Serum phosphatidylcholines, sphingomyelins and acylcarnitines in rainbow trout (Oncorhynchus mykiss) on a control diet

Rainbow trout were fed a commercial pelleted feed without any β-glucan supplement for six weeks, then blood was drawn from the caudal vein and serum was collected. Lipids were quantified with a targeted kit that measures phosphatidylcholines, lysophosphatidylcholines, sphingomyelins and acylcarnitines, giving each species only as total carbons and double bonds. This group is the untreated reference for a study testing yeast β-1,3;1,6-glucan as a dietary prebiotic.

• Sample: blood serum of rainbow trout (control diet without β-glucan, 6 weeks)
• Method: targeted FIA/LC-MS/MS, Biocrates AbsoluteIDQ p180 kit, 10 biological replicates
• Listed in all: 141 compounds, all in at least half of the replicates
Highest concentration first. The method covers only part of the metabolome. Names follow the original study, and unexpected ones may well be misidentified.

{"rank": 1, "metabolite": "PC 38:6", "seen in": "10/10"}
{"rank": 2, "metabolite": "PC 36:5", "seen in": "10/10"}
{"rank": 3, "metabolite": "PC 38:5", "seen in": "10/10"}
{"rank": 4, "metabolite": "PC 40:6", "seen in": "10/10"}
{"rank": 5, "metabolite": "PC 34:1", "seen in": "10/10"}
{"rank": 6, "metabolite": "PC 36:6", "seen in": "10/10"}
{"rank": 7, "metabolite": "PC O-38:6", "seen in": "10/10"}
{"rank": 8, "metabolite": "SM 42:1;O2", "seen in": "10/10"}
{"rank": 9, "metabolite": "PC 34:2", "seen in": "10/10"}
{"rank": 10, "metabolite": "PC O-42:4", "seen in": "10/10"}
{"rank": 11, "metabolite": "PC O-40:6", "seen in": "10/10"}
{"rank": 12, "metabolite": "PC 36:4", "seen in": "10/10"}
{"rank": 13, "metabolite": "PC 32:1", "seen in": "10/10"}
{"rank": 14, "metabolite": "PC 36:2", "seen in": "10/10"}
{"rank": 15, "metabolite": "PC O-42:0", "seen in": "10/10"}
{"rank": 16, "metabolite": "PC 36:3", "seen in": "10/10"}
{"rank": 17, "metabolite": "SM 40:3;O2", "seen in": "10/10"}
{"rank": 18, "metabolite": "PC 36:0", "seen in": "10/10"}
{"rank": 19, "metabolite": "PC O-40:2", "seen in": "10/10"}
{"rank": 20, "metabolite": "LPC 16:0", "seen in": "10/10"}
{"rank": 21, "metabolite": "PC O-42:3", "seen in": "10/10"}
{"rank": 22, "metabolite": "PC O-36:0", "seen in": "10/10"}
{"rank": 23, "metabolite": "PC O-36:5", "seen in": "10/10"}
{"rank": 24, "metabolite": "PC O-44:4", "seen in": "10/10"}
{"rank": 25, "metabolite": "SM 42:0;O2", "seen in": "10/10"}
{"rank": 26, "metabolite": "PC O-42:1", "seen in": "10/10"}
{"rank": 27, "metabolite": "PC O-38:5", "seen in": "10/10"}
{"rank": 28, "metabolite": "PC O-40:4", "seen in": "10/10"}
{"rank": 29, "metabolite": "PC 42:6", "seen in": "10/10"}
{"rank": 30, "metabolite": "LPC 18:1", "seen in": "10/10"}
{"rank": 31, "metabolite": "PC 38:4", "seen in": "10/10"}
{"rank": 32, "metabolite": "PC O-38:1", "seen in": "10/10"}
{"rank": 33, "metabolite": "PC O-40:3", "seen in": "10/10"}
{"rank": 34, "metabolite": "PC 38:3", "seen in": "10/10"}
{"rank": 35, "metabolite": "PC 36:1", "seen in": "10/10"}
{"rank": 36, "metabolite": "PC O-40:5", "seen in": "10/10"}
{"rank": 37, "metabolite": "PC O-36:1", "seen in": "10/10"}
{"rank": 38, "metabolite": "PC O-36:2", "seen in": "10/10"}
{"rank": 39, "metabolite": "PC 34:3", "seen in": "10/10"}
{"rank": 40, "metabolite": "PC 42:1", "seen in": "10/10"}
{"rank": 41, "metabolite": "PC O-34:1", "seen in": "10/10"}
{"rank": 42, "metabolite": "PC 32:2", "seen in": "10/10"}
{"rank": 43, "metabolite": "PC O-42:2", "seen in": "10/10"}
{"rank": 44, "metabolite": "PC 40:5", "seen in": "10/10"}
{"rank": 45, "metabolite": "PC 34:4", "seen in": "10/10"}
{"rank": 46, "metabolite": "PC 38:1", "seen in": "10/10"}
{"rank": 47, "metabolite": "PC O-34:2", "seen in": "10/10"}
{"rank": 48, "metabolite": "PC O-34:3", "seen in": "10/10"}
{"rank": 49, "metabolite": "PC 42:0", "seen in": "10/10"}
{"rank": 50, "metabolite": "PC O-42:5", "seen in": "10/10"}
{"rank": 51, "metabolite": "PC 30:0", "seen in": "10/10"}
{"rank": 52, "metabolite": "PC 28:1", "seen in": "10/10"}
{"rank": 53, "metabolite": "LPC 20:4", "seen in": "10/10"}
{"rank": 54, "metabolite": "LPC 18:2", "seen in": "10/10"}
{"rank": 55, "metabolite": "PC O-38:2", "seen in": "10/10"}
{"rank": 56, "metabolite": "PC O-38:4", "seen in": "10/10"}
{"rank": 57, "metabolite": "PC O-32:1", "seen in": "10/10"}
{"rank": 58, "metabolite": "PC O-36:3", "seen in": "10/10"}
{"rank": 59, "metabolite": "PC O-36:4", "seen in": "10/10"}
{"rank": 60, "metabolite": "PC 40:4", "seen in": "10/10"}
{"rank": 61, "metabolite": "PC 40:3", "seen in": "10/10"}
{"rank": 62, "metabolite": "PC 40:1", "seen in": "10/10"}
{"rank": 63, "metabolite": "PC 40:2", "seen in": "10/10"}
{"rank": 64, "metabolite": "Carnitine", "seen in": "10/10"}
{"rank": 65, "metabolite": "PC O-38:3", "seen in": "10/10"}
{"rank": 66, "metabolite": "LPC 14:0", "seen in": "10/10"}
{"rank": 67, "metabolite": "PC O-32:2", "seen in": "10/10"}
{"rank": 68, "metabolite": "PC O-44:3", "seen in": "10/10"}
{"rank": 69, "metabolite": "SM 40:1;O3", "seen in": "10/10"}
{"rank": 70, "metabolite": "SM 40:2;O3", "seen in": "10/10"}
{"rank": 71, "metabolite": "LPC 16:1", "seen in": "10/10"}
{"rank": 72, "metabolite": "SM 42:1;O3", "seen in": "10/10"}
{"rank": 73, "metabolite": "PC 42:5", "seen in": "10/10"}
{"rank": 74, "metabolite": "LPC 28:1", "seen in": "10/10"}
{"rank": 75, "metabolite": "SM 34:0;O2", "seen in": "10/10"}
{"rank": 76, "metabolite": "PC 32:0", "seen in": "10/10"}
{"rank": 77, "metabolite": "PC 42:4", "seen in": "10/10"}
{"rank": 78, "metabolite": "PC 32:3", "seen in": "10/10"}
{"rank": 79, "metabolite": "CAR 2:0", "seen in": "10/10"}
{"rank": 80, "metabolite": "PC O-44:6", "seen in": "10/10"}
{"rank": 81, "metabolite": "SM 44:1;O2", "seen in": "10/10"}
{"rank": 82, "metabolite": "PC 42:2", "seen in": "10/10"}
{"rank": 83, "metabolite": "LPC 18:0", "seen in": "10/10"}
{"rank": 84, "metabolite": "PC O-30:1", "seen in": "10/10"}
{"rank": 85, "metabolite": "PC O-34:0", "seen in": "10/10"}
{"rank": 86, "metabolite": "PC 30:2", "seen in": "10/10"}
{"rank": 87, "metabolite": "LPC 20:3", "seen in": "10/10"}
{"rank": 88, "metabolite": "SM 38:2;O2", "seen in": "10/10"}
{"rank": 89, "metabolite": "PC O-30:0", "seen in": "10/10"}
{"rank": 90, "metabolite": "SM 44:0;O2", "seen in": "10/10"}
{"rank": 91, "metabolite": "SM 32:1;O3", "seen in": "10/10"}
{"rank": 92, "metabolite": "PC O-30:2", "seen in": "10/10"}
{"rank": 93, "metabolite": "LPC 24:0", "seen in": "10/10"}
{"rank": 94, "metabolite": "LPC 28:0", "seen in": "10/10"}
{"rank": 95, "metabolite": "LPC 26:1", "seen in": "10/10"}
{"rank": 96, "metabolite": "SM 36:1;O2", "seen in": "10/10"}
{"rank": 97, "metabolite": "LPC 26:0", "seen in": "10/10"}
{"rank": 98, "metabolite": "SM 36:0;O2", "seen in": "10/10"}
{"rank": 99, "metabolite": "LPC 17:0", "seen in": "10/10"}
{"rank": 100, "metabolite": "PC 26:0", "seen in": "10/10"}
{"rank": 101, "metabolite": "SM 34:1;O2", "seen in": "10/10"}
{"rank": 102, "metabolite": "CAR 12:0;DC", "seen in": "10/10"}
{"rank": 103, "metabolite": "CAR 3:0", "seen in": "10/10"}
{"rank": 104, "metabolite": "PC 24:0", "seen in": "10/10"}
{"rank": 105, "metabolite": "CAR 8:0", "seen in": "10/10"}
{"rank": 106, "metabolite": "CAR 5:0", "seen in": "10/10"}
{"rank": 107, "metabolite": "CAR 4:0", "seen in": "10/10"}
{"rank": 108, "metabolite": "CAR 5:0;DC;Me", "seen in": "10/10"}
{"rank": 109, "metabolite": "CAR 10:0", "seen in": "10/10"}
{"rank": 110, "metabolite": "CAR 14:0", "seen in": "10/10"}
{"rank": 111, "metabolite": "CAR 3:0;O2 or CAR 4:0;O", "seen in": "10/10"}
{"rank": 112, "metabolite": "CAR 5:0;OH or CAR 4:0;DC;Me", "seen in": "10/10"}
{"rank": 113, "metabolite": "CAR 5:0;DC or CAR 6:0;OH", "seen in": "10/10"}
{"rank": 114, "metabolite": "CAR 12:1", "seen in": "10/10"}
{"rank": 115, "metabolite": "CAR 12:0", "seen in": "10/10"}
{"rank": 116, "metabolite": "CAR 6:0 or CAR 4:1;DC", "seen in": "10/10"}
{"rank": 117, "metabolite": "CAR 9:0", "seen in": "10/10"}
{"rank": 118, "metabolite": "CAR 18:1", "seen in": "10/10"}
{"rank": 119, "metabolite": "CAR 10:2", "seen in": "10/10"}
{"rank": 120, "metabolite": "CAR 5:1;DC", "seen in": "10/10"}
{"rank": 121, "metabolite": "CAR 5:1", "seen in": "10/10"}
{"rank": 122, "metabolite": "CAR 4:1", "seen in": "10/10"}
{"rank": 123, "metabolite": "CAR 7:0;DC", "seen in": "10/10"}
{"rank": 124, "metabolite": "CAR 3:0;OH", "seen in": "10/10"}
{"rank": 125, "metabolite": "CAR 16:0", "seen in": "10/10"}
{"rank": 126, "metabolite": "CAR 10:1", "seen in": "10/10"}
{"rank": 127, "metabolite": "CAR 6:1", "seen in": "10/10"}
{"rank": 128, "metabolite": "CAR 14:1", "seen in": "10/10"}
{"rank": 129, "metabolite": "CAR 18:0", "seen in": "10/10"}
{"rank": 130, "metabolite": "SM 34:1;O3", "seen in": "7/10"}
{"rank": 131, "metabolite": "CAR 16:1", "seen in": "10/10"}
{"rank": 132, "metabolite": "CAR 3:1", "seen in": "10/10"}
{"rank": 133, "metabolite": "CAR 14:1;OH", "seen in": "10/10"}
{"rank": 134, "metabolite": "CAR 18:2", "seen in": "10/10"}
{"rank": 135, "metabolite": "CAR 16:0;OH", "seen in": "10/10"}
{"rank": 136, "metabolite": "CAR 18:1;OH", "seen in": "10/10"}
{"rank": 137, "metabolite": "CAR 16:2", "seen in": "10/10"}
{"rank": 138, "metabolite": "CAR 16:1;OH", "seen in": "10/10"}
{"rank": 139, "metabolite": "CAR 14:2", "seen in": "10/10"}
{"rank": 140, "metabolite": "CAR 14:2;OH", "seen in": "10/10"}
{"rank": 141, "metabolite": "CAR 16:2;OH", "seen in": "10/10"}

Highly unsaturated phosphatidylcholines such as PC 38:6, PC 36:5 and PC 40:6 rank near the top, which fits the docosahexaenoic and eicosapentaenoic acid-rich lipids typical of fish. Acylcarnitines sit at the bottom. The kit was developed for human plasma, so some sum-composition assignments may cover different isomers in fish.